Title: 4-Allylcatechol sulfate

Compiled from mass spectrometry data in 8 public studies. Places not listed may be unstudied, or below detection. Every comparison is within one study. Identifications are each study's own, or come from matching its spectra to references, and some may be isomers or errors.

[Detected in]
- blood plasma (Homo sapiens)	6 studies
- blood serum (Mus musculus)	1 study
- blood plasma (Rattus norvegicus)	1 study

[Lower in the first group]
- blood plasma of adult patients hospitalized with suspected infection and control participants | melioidosis vs culture-negative suspected infection | 3.6x (n=22)